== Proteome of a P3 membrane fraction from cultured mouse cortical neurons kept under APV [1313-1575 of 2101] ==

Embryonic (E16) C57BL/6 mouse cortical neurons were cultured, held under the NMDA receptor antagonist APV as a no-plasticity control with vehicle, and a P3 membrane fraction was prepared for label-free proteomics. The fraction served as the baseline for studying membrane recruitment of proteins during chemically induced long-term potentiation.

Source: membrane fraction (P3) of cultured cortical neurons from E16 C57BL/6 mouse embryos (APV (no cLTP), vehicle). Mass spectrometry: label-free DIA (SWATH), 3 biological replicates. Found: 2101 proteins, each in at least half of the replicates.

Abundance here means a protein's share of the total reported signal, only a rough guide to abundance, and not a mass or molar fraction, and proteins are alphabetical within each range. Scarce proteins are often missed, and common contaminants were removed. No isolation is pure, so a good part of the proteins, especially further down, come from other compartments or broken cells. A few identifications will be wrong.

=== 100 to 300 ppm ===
Acadl [P51174]: annotated in: mitochondrion; Adgrl1 [Q80TR1]: annotated in: cell membrane and cell projection; Agpat1 [O35083]: annotated in: endoplasmic reticulum; Ankh [Q9JHZ2]: annotated in: cell membrane; Ap1s1 [P61967]: annotated in: Golgi and cytoplasmic vesicle membrane; Ap3b1 [Q9Z1T1]: annotated in: cytoplasmic vesicle and clathrin-coated vesicle membrane; Ap3m1 [Q9JKC8]: annotated in: Golgi and cytoplasmic vesicle membrane; Arhgap35 [Q91YM2]: annotated in: cytoplasm and cytoskeleton; Atp6v1g2 [Q9WTT4]: annotated in: melanosome and cytoplasmic vesicle; Bpnt1 [Q9Z0S1]; Bzw1 [Q9CQC6]; Ccdc22 [Q9JIG7]: annotated in: endosome and cytoplasm; Cox4i1 [P19783]: annotated in: mitochondrion; Cul1 [Q9WTX6]; Cul5 [Q9D5V5]: annotated in: nucleus; Dcakd [Q8BHC4]; Ddhd1 [Q80YA3]: annotated in: cytoplasm; Dgke [Q9R1C6]: annotated in: membrane and cytoplasm; Dip2b [Q3UH60]: annotated in: cell projection and dendrite; Dock3 [Q8CIQ7]: annotated in: cytoplasm; Dpp10 [Q6NXK7]: annotated in: cell membrane; Drap1 [Q9D6N5]: annotated in: nucleus; Gns [Q8BFR4]: annotated in: lysosome; Gtf2i [Q9ESZ8]: annotated in: cytoplasm and nucleus; Gucy1a1 [Q9ERL9]: annotated in: cytoplasm; Hadhb [Q99JY0]: annotated in: mitochondrion and endoplasmic reticulum; Hnrnpdl [Q9Z130]: annotated in: nucleus and cytoplasm; Hpca [P84075]: annotated in: cytoplasm and cytosol; Ipo4 [Q8VI75]: annotated in: cytoplasm and nucleus; Lmtk3 [Q5XJV6]: annotated in: membrane and cell projection.
Naca [P70670]: annotated in: cytoplasm and nucleus; Nudt21 [Q9CQF3]: annotated in: nucleus and cytoplasm; Oxsr1 [Q6P9R2]: annotated in: cytoplasm; Pdlim5 [Q8CI51]: annotated in: postsynaptic density and presynapse; Pelp1 [Q9DBD5]: annotated in: nucleus and nucleolus; Pgap1 [Q3UUQ7]: annotated in: endoplasmic reticulum; Phactr1 [Q2M3X8]: annotated in: cytoplasm and synapse; Phb1 [P67778]: annotated in: mitochondrion and nucleus; Plaa [P27612]: annotated in: nucleus and cytoplasm; Polr2b [Q8CFI7]: annotated in: nucleus; Ppp1r21 [Q3TDD9]: annotated in: early endosome; Ppp1r9b [Q6R891]: annotated in: cytoplasm and cytoskeleton; Prdx3 [P20108]: annotated in: mitochondrion and cytoplasm; Ran [P62827]: annotated in: nucleus and cytoplasm; Sbf1 [Q6ZPE2]: annotated in: cytoplasm and perinuclear region; Scai [Q8C8N2]: annotated in: membrane and nucleus; Sdcbp [O08992]: annotated in: cell junction and focal adhesion; Slc22a17 [Q9D9E0]: annotated in: cell membrane and vacuole; Slc25a1 [Q8JZU2]: annotated in: mitochondrion; Smap1 [Q91VZ6]: annotated in: cell membrane; Snrpa1 [P57784]: annotated in: nucleus; Snx4 [Q91YJ2]: annotated in: early endosome and early endosome membrane; Srrt [Q99MR6]: annotated in: nucleus and nucleoplasm; Thop1 [Q8C1A5]: annotated in: cytoplasm; Tmem63b [Q3TWI9]: annotated in: cell membrane and endoplasmic reticulum; Tubg1/Tubg2 [P83887]: annotated in: cytoplasm and cytoskeleton; Uqcrc2 [Q9DB77]: annotated in: mitochondrion; Vps16 [Q920Q4]: annotated in: late endosome membrane and lysosome; Vps18 [Q8R307]: annotated in: late endosome membrane and lysosome; Vps33a [Q9D2N9]: annotated in: cytoplasmic vesicle and late endosome membrane.
Wbp2 [P97765]: annotated in: cytoplasm and nucleus.

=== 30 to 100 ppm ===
Abcf1 [Q6P542]: annotated in: cytoplasm and nucleus; Abhd16a [Q9Z1Q2]: annotated in: membrane; Abhd4 [Q8VD66]; Abi1 [Q8CBW3]: annotated in: cytoplasm and nucleus; Acox1 [Q9R0H0]: annotated in: peroxisome; Adam23 [Q9R1V7]: annotated in: cell membrane and secreted; Adgrl3 [Q80TS3]: annotated in: cell membrane and postsynaptic cell membrane; Adh5 [P28474]: annotated in: cytoplasm; Adprh [P54923]; Afdn [Q9QZQ1]: annotated in: cell junction and adherens junction; Agap2 [Q3UHD9]: annotated in: cytoplasm and nucleus; Alyref [O08583]: annotated in: nucleus and cytoplasm; Ankrd17 [Q99NH0]: annotated in: cytoplasm and nucleus; Anks1b [Q8BIZ1]: annotated in: cytoplasm and nucleus; Anp32a [O35381]: annotated in: nucleus and cytoplasm; Ap3s1 [Q9DCR2]: annotated in: Golgi and cytoplasmic vesicle membrane; Apmap [Q9D7N9]: annotated in: membrane; App [P12023]: annotated in: cell membrane and membrane; Asah1 [Q9WV54]: annotated in: lysosome and secreted; Atat1 [Q8K341]: annotated in: cytoplasm and membrane; Atcay [Q8BHE3]: annotated in: cell projection and axon; Atl2 [Q6PA06]: annotated in: endoplasmic reticulum; Atp5if1 [O35143]: annotated in: mitochondrion; Atp5mk [Q78IK2]: annotated in: mitochondrion; Bcan [Q61361]: annotated in: secreted and extracellular space.
Ccdc124 [Q9D8X2]: annotated in: cytoplasm and cytoskeleton; Cdc5l [Q6A068]: annotated in: nucleus and cytoplasm; Cfl2 [P45591]: annotated in: nucleus and cytoplasm; Cntnap1 [O54991]: annotated in: membrane and cell junction; Commd9 [Q8K2Q0]: annotated in: nucleus and cytoplasmic vesicle; Cops7a [Q9CZ04]: annotated in: cytoplasm and nucleus; Cpeb3 [Q7TN99]: annotated in: cytoplasm and nucleus; Cracdl [E9Q3M9]; Crkl [P47941]; Cryz [P47199]: annotated in: cytoplasm; Ctnnd1 [P30999]: annotated in: cell junction and adherens junction; Ctps1 [P70698]: annotated in: cytoplasm and cytosol; Cttnbp2 [B9EJA2]: annotated in: cytoplasm and cell cortex; Dcc [P70211]: annotated in: membrane; Dcx [O88809]: annotated in: cytoplasm and cell projection; Ddah1 [Q9CWS0]; Ddx17 [Q501J6]: annotated in: nucleus and nucleolus; Ddx19a [Q61655]: annotated in: cytoplasm and nucleus; Ddx5 [Q61656]: annotated in: nucleus and nucleolus; Dgkg [Q91WG7]: annotated in: membrane and cytoplasm; Dgkh [D3YXJ0]: annotated in: cytoplasm and cell membrane; Dip2c [E9PWR4]; Dnaja2 [Q9QYJ0]: annotated in: membrane; Dynlt1 [P51807]: annotated in: Golgi and cytoplasm; Ehd3 [Q9QXY6]: annotated in: recycling endosome membrane and cell membrane.
Eif1/Eif1b [P48024]: annotated in: cytoplasm; Eif4a3 [Q91VC3]: annotated in: nucleus and cytoplasm; Elp6 [Q8BK75]: annotated in: cytoplasm and nucleus; Ephb2/Epha4 [P54763]: annotated in: cell membrane and cell projection; Eps15l1 [Q60902]: annotated in: cell membrane and nucleus; Erbb2/Egfr [P70424]: annotated in: cell membrane and cell projection; Eri3 [Q8C460]; Erp44 [Q9D1Q6]: annotated in: endoplasmic reticulum; Fam234b [Q8BYI8]: annotated in: membrane and Golgi; Fdps [Q920E5]: annotated in: cytoplasm; Fermt2 [Q8CIB5]: annotated in: cytoplasm and cell cortex; Frmd4a [Q8BIE6]: annotated in: cytoplasm and cytoskeleton; Fry [E9Q8I9]: annotated in: cytoplasm and cytoskeleton; Fryl [F8VQ05]; Fsd1 [Q7TPM6]: annotated in: cytoplasm and cytoskeleton; Fubp1 [Q91WJ8]: annotated in: nucleus; Gabrb3 [P63080]: annotated in: postsynaptic cell membrane and cell membrane; Gart [Q64737]; Gde1 [Q9JL56]: annotated in: cell membrane and cytoplasmic vesicle membrane; Gdpd1 [Q9CRY7]: annotated in: cytoplasm and membrane; Get4 [Q9D1H7]: annotated in: cytoplasm and cytosol; Gfap [P03995]: annotated in: cytoplasm; Glrx [Q9QUH0]: annotated in: cytoplasm; Gls [D3Z7P3]: annotated in: mitochondrion and cytoplasm; Gmppa [Q922H4]: annotated in: cytoplasm.
Gpc1 [Q9QZF2]: annotated in: cell membrane and endosome; Gpcpd1 [Q8C0L9]: annotated in: cytoplasm and cytosol; Gpsm1 [Q6IR34]: annotated in: cytoplasm and cytosol; Gsk3a [Q2NL51]; H1-0 [P10922]: annotated in: nucleus and chromosome; H1-4 [P43274]: annotated in: nucleus and chromosome; Hagh [Q99KB8]: annotated in: mitochondrion and cytoplasm; Hcfc1 [Q61191]: annotated in: nucleus and cytoplasm; Herc1 [E9PZP8]; Hint1 [P70349]: annotated in: cytoplasm and nucleus; Hip1 [Q8VD75]: annotated in: cytoplasm and nucleus; Hip1r [Q9JKY5]: annotated in: cytoplasm and perinuclear region; Hmgb3 [O54879]: annotated in: nucleus and chromosome; Hnrnph1 [O35737]: annotated in: nucleus and nucleoplasm; Hnrnpll [Q921F4]; Hp1bp3 [Q3TEA8]: annotated in: nucleus and chromosome; Hspa2 [P17156]: annotated in: cytoplasm and cytoskeleton; Idh3a [Q9D6R2]: annotated in: mitochondrion; Idi1 [P58044]: annotated in: peroxisome; Igsf8 [Q8R366]: annotated in: cell membrane; Itga6 [Q61739]: annotated in: cell membrane; Itpka [Q8R071]: annotated in: cytoplasm and cytoskeleton; Katnal1 [Q8K0T4]: annotated in: cytoplasm and cytoskeleton; Kcna1/Kcna3/Kcna2 [P16388]: annotated in: cell membrane and cell projection; Kcnj10 [Q9JM63]: annotated in: membrane and basolateral cell membrane.
Kif1a [P33173]: annotated in: cytoplasm and cytoskeleton; Lamtor1 [Q9CQ22]: annotated in: lysosome and late endosome membrane; Lamtor3 [O88653]: annotated in: late endosome membrane; Lancl2 [Q9JJK2]: annotated in: nucleus and cytoplasm; Lasp1 [Q61792]: annotated in: cytoplasm and cell cortex; Lin7c [O88952]: annotated in: cell membrane and basolateral cell membrane; Lxn [P70202]: annotated in: cytoplasm; Lypla1 [P97823]: annotated in: cytoplasm and cell membrane; Man2b1 [O09159]: annotated in: lysosome; Mapk3 [Q63844]: annotated in: cytoplasm and nucleus; Mapk8ip3 [Q9ESN9]: annotated in: cytoplasm and Golgi; Mark2 [Q05512]: annotated in: cell membrane and lateral cell membrane; Mcts1 [Q9DB27]: annotated in: cytoplasm; Mgst1 [Q91VS7]: annotated in: endoplasmic reticulum and mitochondrion; Mob4 [Q6PEB6]: annotated in: cytoplasm and perinuclear region; Mrpl13 [Q9D1P0]: annotated in: mitochondrion; Mtarc2 [Q922Q1]: annotated in: mitochondrion and peroxisome; Naa10 [Q9QY36]: annotated in: cytoplasm and nucleus; Naa30 [Q8CES0]: annotated in: cytoplasm and nucleus; Naxd [Q9CZ42]: annotated in: mitochondrion; Ncam2 [O35136]: annotated in: cell membrane; Nes [Q6P5H2]; Nfasc [Q810U3]: annotated in: cell membrane; Nipsnap3b [Q9CQE1]: annotated in: cytoplasm and cytosol; Nlgn2 [Q69ZK9]: annotated in: cell membrane and postsynaptic cell membrane.
Nln [Q91YP2]: annotated in: mitochondrion and cytoplasm; Nptx1 [Q62443]: annotated in: secreted and cytoplasmic vesicle; Nudt5 [Q9JKX6]: annotated in: nucleus; Numbl [O08919]: annotated in: cytoplasm; Pam [P97467]: annotated in: cytoplasmic vesicle and secretory vesicle membrane; Pcyox1 [Q9CQF9]: annotated in: lysosome; Pcyox1l [Q8C7K6]: annotated in: secreted; Pfdn2 [O70591]: annotated in: nucleus and cytoplasm; Pfdn5 [Q9WU28]: annotated in: nucleus; Pgm1 [Q9D0F9]: annotated in: cytoplasm; Pi4k2a [Q2TBE6]: annotated in: Golgi and membrane raft; Pi4ka [E9Q3L2]: annotated in: cytoplasm and cell membrane; Pik3r4 [Q8VD65]: annotated in: late endosome and cytoplasmic vesicle; Pin1 [Q9QUR7]: annotated in: nucleus and cytoplasm; Plxnb2 [B2RXS4]: annotated in: cell membrane; Ppp1cb [P62141]: annotated in: cytoplasm and nucleus; Ppp2r5b [Q6PD28]: annotated in: cytoplasm; Ppp2r5c [Q60996]: annotated in: nucleus and chromosome; Ppt1 [O88531]: annotated in: lysosome and secreted; Prdx4 [O08807]: annotated in: cytoplasm and endoplasmic reticulum; Prex1 [Q69ZK0]: annotated in: cytoplasm and cytosol; Prnp [P04925]: annotated in: cell membrane and Golgi; Prpsap2 [Q8R574]; Prxl2b [Q9DB60]: annotated in: cytoplasm and cytosol; Psme3 [P61290]: annotated in: nucleus and cytoplasm.
Ptpra [P18052]: annotated in: cell membrane and cell junction; Ptprd [Q64487]: annotated in: membrane; Pycr3 [Q9DCC4]: annotated in: cytoplasm; R3hdm2 [Q80TM6]: annotated in: nucleus; Rab21 [P35282]: annotated in: endoplasmic reticulum and Golgi; Rab31 [Q921E2]: annotated in: early endosome and Golgi; Rab5a [Q9CQD1]: annotated in: cell membrane and early endosome membrane; Rab5c [P35278]: annotated in: cell membrane and early endosome membrane; Rabggta [Q9JHK4]; Ranbp9 [P69566]: annotated in: cytoplasm and cell membrane; Rbm3 [O89086]: annotated in: nucleus and cytoplasm; Retreg2 [Q6NS82]: annotated in: endoplasmic reticulum; Rida [P52760]: annotated in: cytoplasm and nucleus; Rrbp1 [Q99PL5]: annotated in: endoplasmic reticulum; RTRAF [Q9CQE8]: annotated in: nucleus and cytoplasm; Safb [D3YXK2]: annotated in: nucleus; Sbds [P70122]: annotated in: cytoplasm and nucleus; Scn2a [B1AWN6]: annotated in: cell membrane; Scn2b [Q56A07]: annotated in: cell membrane and cell projection; Sec23b [Q9D662]: annotated in: cytoplasmic vesicle and copii-coated vesicle membrane; Sh2b1 [Q91ZM2]: annotated in: cytoplasm and membrane; Slc1a4 [O35874]: annotated in: membrane and melanosome; Smap2 [Q7TN29]: annotated in: cytoplasm; Snx27 [Q3UHD6]: annotated in: early endosome membrane and cytoplasm; Srgap3 [Q812A2].
Srsf11 [Q3UIX4]; Stmn2 [P55821]: annotated in: cytoplasm and perinuclear region; Strbp [Q91WM1]: annotated in: cytoplasm and cytoskeleton; Strn [O55106]: annotated in: cytoplasm and membrane; Strn4 [P58404]: annotated in: cytoplasm and membrane; Stub1 [Q9WUD1]: annotated in: cytoplasm and nucleus; Stx1a [O35526]: annotated in: cytoplasmic vesicle and secretory vesicle; Stx6 [Q9JKK1]: annotated in: Golgi and recycling endosome membrane; Syt11 [Q9R0N3]: annotated in: cytoplasmic vesicle membrane and perikaryon; Tbc1d24 [Q3UUG6]: annotated in: cell membrane and cytoplasm; Tln1 [P26039]: annotated in: cell projection and ruffle membrane; Tmed9 [Q99KF1]: annotated in: endoplasmic reticulum and Golgi; Tnks1bp1 [P58871]: annotated in: nucleus and cytoplasm; Tnpo1/Tnpo2 [Q8BFY9]: annotated in: cytoplasm and nucleus; Trappc6b [Q9D289]: annotated in: Golgi and endoplasmic reticulum; Trappc8 [A0A286YCX6]; Trappc9 [Q3U0M1]: annotated in: Golgi and endoplasmic reticulum; Trim46 [Q7TNM2]: annotated in: cell projection and axon; Txndc17 [Q9CQM5]: annotated in: cytoplasm; Ube2l3 [P68037]: annotated in: nucleus and cytoplasm; Ubxn6 [Q99PL6]: annotated in: cytoplasm and cytosol; Uso1 [Q9Z1Z0]: annotated in: cytoplasm and cytosol; Usp10 [P52479]: annotated in: cytoplasm and nucleus; Vamp7 [P70280]: annotated in: cytoplasmic vesicle and secretory vesicle membrane; Vps11 [Q91W86]: annotated in: late endosome membrane and lysosome.
Vps4a [Q8VEJ9]: annotated in: late endosome membrane and midbody; Washc1 [Q8VDD8]: annotated in: early endosome membrane and recycling endosome membrane.